Title: MOD5, tRNA dimethylallyltransferase, Saccharomyces cerevisiae

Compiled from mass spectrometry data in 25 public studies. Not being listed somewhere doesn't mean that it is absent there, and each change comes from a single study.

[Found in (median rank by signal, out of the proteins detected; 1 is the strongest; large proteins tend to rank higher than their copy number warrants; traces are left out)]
  cultured cells — #2300 of 3800 (22 studies, middle half 1400 to 2600)

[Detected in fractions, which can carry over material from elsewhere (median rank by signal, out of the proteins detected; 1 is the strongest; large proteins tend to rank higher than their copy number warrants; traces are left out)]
  cultured cells, 78,000 g pellet — #830 of 2800 (1 study)

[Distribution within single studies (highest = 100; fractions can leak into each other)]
  fractions of cultured cells: 78,000 g pellet 100, cytosol 34, 3,000 g pellet 29, 1,000 g pellet 27, down to 24,000 g pellet 6

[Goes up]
  42 °C for 60 min vs 25 °C, Hsf1-depleted Msn2/4-deleted cells, in Saccharomyces cerevisiae cells: quantified only in Mutant pellet 42C (n=3)
  42 °C for 30 min vs 25 °C, control strain, in Saccharomyces cerevisiae anchor-away strain cells: quantified only in Control 42C (n=3)
  8 mM DTT (2 h) vs untreated, in whole-cell homogenate of Saccharomyces cerevisiae (strain SSY122) cells grown in SCD medium: 2.3× (n=3)
  2 ug/ml tunicamycin (3 h) vs untreated, in whole-cell homogenate of Saccharomyces cerevisiae (strain SSY122) cells grown in SCD medium: 2.5× (n=3)
  oleate vs glucose as carbon source, in whole cells of Saccharomyces cerevisiae strain BY4741: 1.5× (n=4)

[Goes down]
  nitrogen limitation (C/N 50) vs carbon limitation, in Saccharomyces cerevisiae chemostat cultures at dilution rate 0.2 per hour: 1.4× (n=2)

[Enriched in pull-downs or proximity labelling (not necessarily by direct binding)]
  Sgo1-6His-3Flag pull-down vs untagged control, in affinity purifications of Sgo1-6His-3Flag from Saccharomyces cerevisiae cells arrested in benomyl vs affinity purifications from Saccharomyces cerevisiae cells arrested in benomyl: quantified only in wild-type Sgo1 (n=3)